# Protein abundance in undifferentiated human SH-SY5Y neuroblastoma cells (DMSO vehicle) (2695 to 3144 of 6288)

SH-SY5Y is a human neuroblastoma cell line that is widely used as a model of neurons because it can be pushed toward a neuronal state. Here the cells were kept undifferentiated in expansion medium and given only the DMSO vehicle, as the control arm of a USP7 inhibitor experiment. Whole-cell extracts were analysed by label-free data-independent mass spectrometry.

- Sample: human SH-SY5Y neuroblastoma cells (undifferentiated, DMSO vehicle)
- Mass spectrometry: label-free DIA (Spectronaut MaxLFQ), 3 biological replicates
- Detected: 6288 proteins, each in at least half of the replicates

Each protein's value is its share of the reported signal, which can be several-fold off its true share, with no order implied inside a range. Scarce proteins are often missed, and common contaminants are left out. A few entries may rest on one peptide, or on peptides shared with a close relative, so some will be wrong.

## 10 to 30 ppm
- A0A6Q8PF18 readthrough, Tripartite motif-containing protein 2
- AAAS Aladin
- AAK1 AP2-associated protein kinase 1
- ABAT 4-aminobutyrate aminotransferase, mitochondrial
- ABCF3 ATP-binding cassette sub-family F member 3
- ABHD11 sn-1-specific diacylglycerol lipase ABHD11
- ABHD14B Putative protein-lysine deacylase ABHD14B
- ABRAXAS2 BRISC complex subunit Abraxas 2
- ACSL1 Long-chain-fatty-acid--CoA ligase 1
- ACYP1 Acylphosphatase-1
- ADAM10 Disintegrin and metalloproteinase domain-containing protein 10
- ADPGK ADP-dependent glucokinase
- AK6 Adenylate kinase isoenzyme 6
- AKAP8 A-kinase anchor protein 8
- AKT1 RAC-alpha serine/threonine-protein kinase
- AKT1S1 Proline-rich AKT1 substrate 1
- AKT2 RAC-beta serine/threonine-protein kinase
- ALDH4A1 Delta-1-pyrroline-5-carboxylate dehydrogenase, mitochondrial
- ALG5 Dolichyl-phosphate beta-glucosyltransferase
- ANAPC1 Anaphase-promoting complex subunit 1
- ANAPC7 Anaphase-promoting complex subunit 7
- APP Amyloid-beta precursor protein
- ARHGEF11 Rho guanine nucleotide exchange factor 11
- ARIH1 E3 ubiquitin-protein ligase ARIH1
- ARIH2 E3 ubiquitin-protein ligase ARIH2
- ARL6IP6 ADP-ribosylation factor-like protein 6-interacting protein 6
- ARMC1 Armadillo repeat-containing protein 1
- ARMC10 Armadillo repeat-containing protein 10
- ARMC9 LisH domain-containing protein ARMC9
- ASAP1 Arf-GAP with SH3 domain, ANK repeat and PH domain-containing protein 1
- ASCC1 Activating signal cointegrator 1 complex subunit 1
- ASCC2 Activating signal cointegrator 1 complex subunit 2
- ASF1A Histone chaperone ASF1A
- ATL2 Atlastin-2
- ATP1A3 Sodium/potassium-transporting ATPase subunit alpha-3
- ATP6AP1 V-type proton ATPase subunit S1
- ATP6V0A1 V-type proton ATPase 116 kDa subunit a 1
- AURKB Aurora kinase B
- BAIAP2 BAR/IMD domain-containing adapter protein 2
- BCL2L13 Bcl-2-like protein 13
- BICD2 Protein bicaudal D homolog 2
- BIRC6 Dual E2 ubiquitin-conjugating enzyme/E3 ubiquitin-protein ligase BIRC6
- BNIP1 Vesicle transport protein SEC20
- BPNT2 Golgi-resident adenosine 3',5'-bisphosphate 3'-phosphatase
- BRD1 Bromodomain-containing protein 1
- BRD7 Bromodomain-containing protein 7
- BRD8 Bromodomain-containing protein 8
- BUD13 BUD13 homolog
- C17orf75 Protein Njmu-R1
- C2orf49 Ashwin
- C9orf78 Splicing factor C9orf78
- CAPZA1 F-actin-capping protein subunit alpha-1
- CASK Peripheral plasma membrane protein CASK
- CBX2 Chromobox protein homolog 2
- CBX8 Chromobox protein homolog 8
- CCDC12 Coiled-coil domain-containing protein 12
- CCDC22 Coiled-coil domain-containing protein 22
- CCDC51 Mitochondrial potassium channel
- CCDC90B Coiled-coil domain-containing protein 90B, mitochondrial
- CD59 CD59 glycoprotein
- CDC34 Ubiquitin-conjugating enzyme E2 R1
- CDH23 Cadherin-23
- CDIPT CDP-diacylglycerol--inositol 3-phosphatidyltransferase
- CDK11B Cyclin-dependent kinase 11B
- CENPH Centromere protein H
- CEP131 Centrosomal protein of 131 kDa
- CEP41 Centrosomal protein of 41 kDa
- CHD1 Chromodomain-helicase-DNA-binding protein 1
- CHD2 Chromodomain-helicase-DNA-binding protein 2
- CHEK1 Serine/threonine-protein kinase Chk1
- CHGA Chromogranin-A
- CHST14 Carbohydrate sulfotransferase 14
- CIAO1 Probable cytosolic iron-sulfur protein assembly protein CIAO1
- CIZ1 Cip1-interacting zinc finger protein
- CLCC1 Chloride channel CLIC-like protein 1
- CLEC3B Tetranectin
- CMC2 COX assembly mitochondrial protein 2 homolog
- CNOT2 CCR4-NOT transcription complex subunit 2
- CNOT7 CCR4-NOT transcription complex subunit 7
- CNOT9 CCR4-NOT transcription complex subunit 9
- CNTFR Ciliary neurotrophic factor receptor subunit alpha
- COG1 Conserved oligomeric Golgi complex subunit 1
- COG3 Conserved oligomeric Golgi complex subunit 3
- COG5 Conserved oligomeric Golgi complex subunit 5
- COIL Coilin
- COMP Cartilage oligomeric matrix protein
- COPS7B COP9 signalosome complex subunit 7b
- COX7C Cytochrome c oxidase subunit 7C, mitochondrial
- CPOX Oxygen-dependent coproporphyrinogen-III oxidase, mitochondrial
- CRAT Carnitine O-acetyltransferase
- CRIPT Cysteine-rich PDZ-binding protein
- CRYM Ketimine reductase mu-crystallin
- CSRP1 Cysteine and glycine-rich protein 1
- CSTF2T Cleavage stimulation factor subunit 2 tau variant
- CTPS2 CTP synthase 2
- CWC27 Isoform of Q6UX04, Spliceosome-associated protein CWC27 homolog
- CYB5R1 NADH-cytochrome b5 reductase 1
- DCAF13 DDB1- and CUL4-associated factor 13
- DCTN6 Dynactin subunit 6
- DDC Aromatic-L-amino-acid decarboxylase
- DDR2 Discoidin domain-containing receptor 2
- DDX49 Probable ATP-dependent RNA helicase DDX49
- DDX52 Probable ATP-dependent RNA helicase DDX52
- DERA Deoxyribose-phosphate aldolase
- DERPC Decreased expression in renal and prostate cancer protein
- DHX37 Probable ATP-dependent RNA helicase DHX37
- DIS3L2 DIS3-like exonuclease 2
- DNAJC10 DnaJ homolog subfamily C member 10
- DOCK6 Dedicator of cytokinesis protein 6
- DRG2 Developmentally-regulated GTP-binding protein 2
- DUS4L-BCAP29 Isoform of O95620, DUS4L-BCAP29 readthrough
- EBP 3-beta-hydroxysteroid-Delta(8),Delta(7)-isomerase
- ECHDC1 Ethylmalonyl-CoA decarboxylase
- EED Polycomb protein EED
- EEFSEC Selenocysteine-specific elongation factor
- EFHD2 EF-hand domain-containing protein D2
- EHBP1 EH domain-binding protein 1
- EHD3 EH domain-containing protein 3
- EI24 Etoposide-induced protein 2.4 homolog
- EIF2B3 Translation initiation factor eIF2B subunit gamma
- EIPR1 EARP and GARP complex-interacting protein 1
- EMILIN1 EMILIN-1
- EPN1 Epsin-1
- EPPK1 Epiplakin
- ERCC3 General transcription and DNA repair factor IIH helicase/translocase subunit XPB
- ERI3 ERI1 exoribonuclease 3
- ESF1 ESF1 homolog
- ESYT2 Extended synaptotagmin-2
- FAM136A Protein FAM136A
- FAM91A1 Protein FAM91A1
- FBLIM1 Filamin-binding LIM protein 1
- FBXL18 F-box/LRR-repeat protein 18
- FHL3 Four and a half LIM domains protein 3
- FKBP15 FK506-binding protein 15
- FTH1 Ferritin heavy chain
- FUCA1 Tissue alpha-L-fucosidase
- GAB2 GRB2-associated-binding protein 2
- GAK Cyclin-G-associated kinase
- GALE UDP-glucose 4-epimerase
- GALNT1 Polypeptide N-acetylgalactosaminyltransferase 1
- GALNT7 N-acetylgalactosaminyltransferase 7
- GATB Glutamyl-tRNA(Gln) amidotransferase subunit B, mitochondrial
- GBF1 Golgi-specific brefeldin A-resistance guanine nucleotide exchange factor 1
- GCA Grancalcin
- GLA Alpha-galactosidase A
- GLIPR2 Golgi-associated plant pathogenesis-related protein 1
- GLMN Glomulin
- GLYR1 Cytokine-like nuclear factor N-PAC
- GMNN Geminin
- GNAO1 Guanine nucleotide-binding protein G(o) subunit alpha
- GNAQ Guanine nucleotide-binding protein G(q) subunit alpha
- GNL2 Nucleolar GTP-binding protein 2
- GON7 EKC/KEOPS complex subunit GON7
- GPALPP1 GPALPP motifs-containing protein 1
- GPATCH4 G patch domain-containing protein 4
- GPC2 Glypican-2
- GPX7 Glutathione peroxidase 7
- GRWD1 Glutamate-rich WD repeat-containing protein 1
- GTF2E1 General transcription factor IIE subunit 1
- GTPBP1 GTP-binding protein 1
- GUF1 Translation factor GUF1, mitochondrial
- H6PD GDH/6PGL endoplasmic bifunctional protein
- HAX1 HCLS1-associated protein X-1
- HDDC2 5'-deoxynucleotidase HDDC2
- HEATR6 HEAT repeat-containing protein 6
- HEXIM1 Protein HEXIM1
- HIP1R Huntingtin-interacting protein 1-related protein
- HLA-A HLA class I histocompatibility antigen, A alpha chain
- HLTF Helicase-like transcription factor
- HMBS Porphobilinogen deaminase
- HMGA1 High mobility group protein HMG-I/HMG-Y
- HS1BP3 HCLS1-binding protein 3
- HSPA13 Heat shock 70 kDa protein 13
- IDI1 Isopentenyl-diphosphate Delta-isomerase 1
- IFT74 Intraflagellar transport protein 74 homolog
- IGBP1 Immunoglobulin-binding protein 1
- IGF1R Insulin-like growth factor 1 receptor
- IGSF3 Immunoglobulin superfamily member 3
- IKBIP Inhibitor of nuclear factor kappa-B kinase-interacting protein
- IMP3 U3 small nucleolar ribonucleoprotein protein IMP3
- IMPACT Protein IMPACT
- INO80 Chromatin-remodeling ATPase INO80
- INTS9 Integrator complex subunit 9
- IPO11 Importin-11
- ITGAV Integrin alpha-V
- KCTD15 BTB/POZ domain-containing protein KCTD15
- KIAA1549 UPF0606 protein KIAA1549
- KIF1A Kinesin-like protein KIF1A
- KIF2C Kinesin-like protein KIF2C
- KIFBP KIF-binding protein
- KPNA1 Importin subunit alpha-5
- LANCL2 LanC-like protein 2
- LLGL1 Lethal(2) giant larvae protein homolog 1
- LMAN2L VIP36-like protein
- LNPEP Leucyl-cystinyl aminopeptidase
- LPCAT1 Lysophosphatidylcholine acyltransferase 1
- LPCAT2 Lysophosphatidylcholine acyltransferase 2
- LRPAP1 Alpha-2-macroglobulin receptor-associated protein
- LRRC57 Leucine-rich repeat-containing protein 57
- LRRFIP1 Leucine-rich repeat flightless-interacting protein 1
- LSG1 Large subunit GTPase 1 homolog
- LSM1 U6 snRNA-associated Sm-like protein LSm1
- LSM12 Protein LSM12
- LZTFL1 Leucine zipper transcription factor-like protein 1
- MAK16 Protein MAK16 homolog
- MAPK14 Mitogen-activated protein kinase 14
- MAPK8 Mitogen-activated protein kinase 8
- MAPRE2 Microtubule-associated protein RP/EB family member 2
- MAX Protein max
- MBNL2 Muscleblind-like protein 2
- MCFD2 Multiple coagulation factor deficiency protein 2
- MECP2 Methyl-CpG-binding protein 2
- MED20 Mediator of RNA polymerase II transcription subunit 20
- MICAL3 [F-actin]-monooxygenase MICAL3
- MLF2 Myeloid leukemia factor 2
- MMGT1 ER membrane protein complex subunit 5
- MMTAG2 Multiple myeloma tumor-associated protein 2
- MOB2 MOB kinase activator 2
- MON2 Protein MON2 homolog
- MORC3 MORC family CW-type zinc finger protein 3
- MPG DNA-3-methyladenine glycosylase
- MRFAP1 MORF4 family-associated protein 1
- MRI1 Methylthioribose-1-phosphate isomerase
- MRPL10 Large ribosomal subunit protein uL10m
- MRPL18 Large ribosomal subunit protein uL18m
- MRPS15 Small ribosomal subunit protein uS15m
- MRPS25 Small ribosomal subunit protein mS25
- MRPS34 Small ribosomal subunit protein mS34
- MRPS35 Small ribosomal subunit protein mS35
- MSTO1 Protein misato homolog 1
- MTCL2 Microtubule cross-linking factor 2
- MTMR6 Phosphatidylinositol-3,5-bisphosphate 3-phosphatase MTMR6
- MYLK Myosin light chain kinase, smooth muscle
- MYO18A Unconventional myosin-XVIIIa
- NAA25 N-alpha-acetyltransferase 25, NatB auxiliary subunit
- NARS2 Asparaginyl-tRNA synthetase
- NBEA Neurobeachin
- NCAPG Condensin complex subunit 3
- NCAPG2 Condensin-2 complex subunit G2
- NCS1 Neuronal calcium sensor 1
- NDC80 Kinetochore protein NDC80 homolog
- NDRG2 Protein NDRG2
- NDUFA12 NADH dehydrogenase [ubiquinone] 1 alpha subcomplex subunit 12
- NDUFB4 NADH dehydrogenase [ubiquinone] 1 beta subcomplex subunit 4
- NDUFB5 NADH dehydrogenase [ubiquinone] 1 beta subcomplex subunit 5, mitochondrial
- NDUFV3 NADH dehydrogenase [ubiquinone] flavoprotein 3, mitochondrial
- NEDD1 Protein NEDD1
- NELFCD Negative elongation factor C/D
- NELFE Negative elongation factor E
- NFS1 Cysteine desulfurase
- NIPSNAP1 Protein NipSnap homolog 1
- NIPSNAP3A Protein NipSnap homolog 3A
- NLE1 Notchless protein homolog 1
- NME7 Nucleoside diphosphate kinase homolog 7
- NOB1 RNA-binding protein NOB1
- NOL6 Nucleolar protein 6
- NOP16 Nucleolar protein 16
- NOTCH2 Neurogenic locus notch homolog protein 2
- NRM Nurim
- NSD2 Histone-lysine N-methyltransferase NSD2
- NSMCE4A Non-structural maintenance of chromosomes element 4 homolog A
- NTMT1 N-terminal Xaa-Pro-Lys N-methyltransferase 1
- NUBP2 Cytosolic Fe-S cluster assembly factor NUBP2
- NUDCD2 NudC domain-containing protein 2
- NUDT16L1 Tudor-interacting repair regulator protein
- NUDT2 Bis(5'-nucleosyl)-tetraphosphatase [asymmetrical]
- NUP58 Nucleoporin p58/p45
- OCIAD2 OCIA domain-containing protein 2
- OGFOD1 Prolyl 3-hydroxylase OGFOD1
- ORC4 Origin recognition complex subunit 4
- ORC5 Origin recognition complex subunit 5
- OSBPL8 Oxysterol-binding protein-related protein 8
- OSBPL9 Oxysterol-binding protein-related protein 9
- OTUD6B Deubiquitinase OTUD6B
- PACSIN2 Protein kinase C and casein kinase substrate in neurons protein 2
- PAK1 Serine/threonine-protein kinase PAK 1
- PARG Poly(ADP-ribose) glycohydrolase
- PATL1 Protein PAT1 homolog 1
- PCBP3 Poly(rC)-binding protein 3
- PCCB Propionyl-CoA carboxylase beta chain, mitochondrial
- PDCL Phosducin-like protein
- PDE3A cGMP-inhibited 3',5'-cyclic phosphodiesterase 3A
- PDPK1 3-phosphoinositide-dependent protein kinase 1
- PDXDC1 Pyridoxal-dependent decarboxylase domain-containing protein 1
- PEX14 Peroxisomal membrane protein PEX14
- PEX19 Peroxisomal biogenesis factor 19
- PHF10 PHD finger protein 10
- PHF14 PHD finger protein 14
- PHRF1 PHD and RING finger domain-containing protein 1
- PI4K2A Phosphatidylinositol 4-kinase type 2-alpha
- PIGK GPI-anchor transamidase
- PIP4K2A Phosphatidylinositol 5-phosphate 4-kinase type-2 alpha
- PIP4K2B Phosphatidylinositol 5-phosphate 4-kinase type-2 beta
- PKN2 Serine/threonine-protein kinase N2
- PLGRKT Plasminogen receptor (KT)
- PLP2 Proteolipid protein 2
- PNO1 RNA-binding protein PNO1
- PNPO Pyridoxine-5'-phosphate oxidase
- POLR1G DNA-directed RNA polymerase I subunit RPA34
- POLR2K DNA-directed RNA polymerases I, II, and III subunit RPABC4
- POLR2L DNA-directed RNA polymerases I, II, and III subunit RPABC5
- POLRMT DNA-directed RNA polymerase, mitochondrial
- POM121C Nuclear envelope pore membrane protein POM 121C
- PON2 Serum paraoxonase/arylesterase 2
- PPP1R2 Protein phosphatase inhibitor 2
- PPP3R1 Calcineurin subunit B type 1
- PPWD1 Peptidylprolyl isomerase domain and WD repeat-containing protein 1
- PRC1 Protein regulator of cytokinesis 1
- PRIM1 DNA primase small subunit
- PRKAB1 5'-AMP-activated protein kinase subunit beta-1
- PRKG1 cGMP-dependent protein kinase 1
- PRORP Mitochondrial ribonuclease P catalytic subunit
- PRP4K Serine/threonine-protein kinase PRP4 homolog
- PRR12 Proline-rich protein 12
- PRSS12 Neurotrypsin
- PSAP Prosaposin
- PSMG2 Proteasome assembly chaperone 2
- PTBP2 Polypyrimidine tract-binding protein 2
- PTGR2 Prostaglandin reductase 2
- PUM1 Pumilio homolog 1
- PXDN Peroxidasin homolog
- PYCR1 Pyrroline-5-carboxylate reductase 1, mitochondrial
- QPRT Nicotinate-nucleotide pyrophosphorylase [carboxylating]
- QTRT1 Queuine tRNA-ribosyltransferase catalytic subunit 1
- RAB35 Ras-related protein Rab-35
- RABGGTA Geranylgeranyl transferase type-2 subunit alpha
- RALGAPA1 Ral GTPase-activating protein subunit alpha-1
- RANBP9 Ran-binding protein 9
- RASA1 Ras GTPase-activating protein 1
- RBM42 RNA-binding protein 42
- RCC1L RCC1-like G exchanging factor-like protein
- RET Proto-oncogene tyrosine-protein kinase receptor Ret
- REXO2 Oligoribonuclease, mitochondrial
- RFTN1 Raftlin
- RHOA Transforming protein RhoA
- RILPL1 RILP-like protein 1
- RNF213 E3 ubiquitin-protein ligase RNF213
- RNPC3 RNA-binding region-containing protein 3
- RP2 Protein XRP2
- RPL18A Large ribosomal subunit protein eL20
- RRP8 Ribosomal RNA-processing protein 8
- RSBN1L Lysine-specific demethylase RSBN1L
- RSRC2 Arginine/serine-rich coiled-coil protein 2
- RTL8C Retrotransposon Gag-like protein 8C
- SBNO1 Protein strawberry notch homolog 1
- SCAF8 SR-related and CTD-associated factor 8
- SCML2 Sex comb on midleg-like protein 2
- SCO1 Protein SCO1 homolog, mitochondrial
- SCRN3 Secernin-3
- SCYL1 N-terminal kinase-like protein
- SDAD1 Protein SDA1 homolog
- SDF4 45 kDa calcium-binding protein
- SEC24B Protein transport protein Sec24B
- SERF2 Small EDRK-rich factor 2
- SETD3 Actin-histidine N-methyltransferase
- SETMAR Histone-lysine N-methyltransferase SETMAR
- SHC1 SHC-transforming protein 1
- SHD SH2 domain-containing adapter protein D
- SHMT1 Serine hydroxymethyltransferase, cytosolic
- SLC25A20 Mitochondrial carnitine/acylcarnitine carrier protein
- SLC25A41 Mitochondrial carrier protein SCaMC-3L
- SLC27A4 Long-chain fatty acid transport protein 4
- SLC38A10 Solute carrier family 38 member 10
- SLX9 Ribosome biogenesis protein SLX9 homolog
- SMAD3 Mothers against decapentaplegic homolog 3
- SMAD5 Mothers against decapentaplegic homolog 5
- SMN1 Survival motor neuron protein
- SMS Spermine synthase
- SNCA Alpha-synuclein
- SORBS3 Vinexin
- SPCS3 Signal peptidase complex subunit 3
- SPIN1 Spindlin-1
- SPOUT1 28S rRNA (uridine-N(3))-methyltransferase
- SRA1 Steroid receptor RNA activator 1
- SRSF4 Serine/arginine-rich splicing factor 4
- SS18 Protein SSXT
- SSBP3 Single-stranded DNA-binding protein 3
- STAMBP STAM-binding protein
- STAU2 Double-stranded RNA-binding protein Staufen homolog 2
- STBD1 Starch-binding domain-containing protein 1
- STK24 Serine/threonine-protein kinase 24
- STK38L Serine/threonine-protein kinase 38-like
- STK4 Serine/threonine-protein kinase 4
- STX5 Syntaxin-5
- STXBP3 Syntaxin-binding protein 3
- SUDS3 Sin3 histone deacetylase corepressor complex component SDS3
- SUN1 SUN domain-containing protein 1
- SYF2 Pre-mRNA-splicing factor SYF2
- SYNPO Synaptopodin
- SZRD1 SUZ RNA-binding domain-containing
- TANC1 Protein TANC1
- TAOK1 Serine/threonine-protein kinase TAO1
- TASOR Protein TASOR
- TAX1BP1 Tax1-binding protein 1
- TBC1D13 TBC1 domain family member 13
- TBK1 Serine/threonine-protein kinase TBK1
- TCEAL5 Transcription elongation factor A protein-like 5
- TELO2 Telomere length regulation protein TEL2 homolog
- TENM4 Teneurin-4
- TICAM2/TMED7 TIR domain-containing adapter molecule 2
- TIMM21 Mitochondrial import inner membrane translocase subunit Tim21
- TIMM29 Mitochondrial import inner membrane translocase subunit Tim29
- TKFC Triokinase/FMN cyclase
- TMEM160 Transmembrane protein 160
- TONSL Tonsoku-like protein
- TOR1A Torsin-1A
- TPMT Thiopurine S-methyltransferase
- TRAPPC2L Trafficking protein particle complex subunit 2-like protein
- TRIQK Triple QxxK/R motif-containing protein
- TRMT1 tRNA (guanine(26)-N(2))-dimethyltransferase
- TRRAP Transformation/transcription domain-associated protein
- TSC2 Tuberin
- TSSC4 U5 small nuclear ribonucleoprotein TSSC4
- TTC1 Tetratricopeptide repeat protein 1
- TUBA3C/TUBA3D Tubulin alpha-3C chain
- TXNDC9 Thioredoxin domain-containing protein 9
- UFC1 Ubiquitin-fold modifier-conjugating enzyme 1
- UNC119B Protein unc-119 homolog B
- URI1 Unconventional prefoldin RPB5 interactor 1
- USP13 Ubiquitin carboxyl-terminal hydrolase 13
- USP19 Ubiquitin carboxyl-terminal hydrolase 19
- UTP18 U3 small nucleolar RNA-associated protein 18 homolog
- UTP6 U3 small nucleolar RNA-associated protein 6 homolog
- VCPIP1 Deubiquitinating protein VCPIP1
- VPS16 Vacuolar protein sorting-associated protein 16 homolog
- VPS18 Vacuolar protein sorting-associated protein 18 homolog
- VPS50 Syndetin
- VPS53 Vacuolar protein sorting-associated protein 53 homolog
- VSIG10L V-set and immunoglobulin domain-containing protein 10-like
- VTI1B Vesicle transport through interaction with t-SNAREs homolog 1B
- WAC WW domain-containing adapter protein with coiled-coil
- WAPL Wings apart-like protein homolog
- WASF1 Actin-binding protein WASF1
- WASH3P/WASH2P Putative WAS protein family homolog 3
- WDR11 WD repeat-containing protein 11
- WDR46 WD repeat-containing protein 46
- WDR74 WD repeat-containing protein 74
- XPO4 Exportin-4
- XPR1 Solute carrier family 53 member 1
- XRCC1 DNA repair protein XRCC1
- YARS2 Tyrosine--tRNA ligase, mitochondrial
- YIF1B Protein YIF1B
- YRDC Threonylcarbamoyl-AMP synthase
- ZC2HC1A Zinc finger C2HC domain-containing protein 1A
- ZC3HC1 Zinc finger C3HC-type protein 1
- ZMYM4 Zinc finger MYM-type protein 4
- ZNF292 Zinc finger protein 292
- ZNF346 Zinc finger protein 346
- ZNF362 Zinc finger protein 362
- ZNF622 Cytoplasmic 60S subunit biogenesis factor ZNF622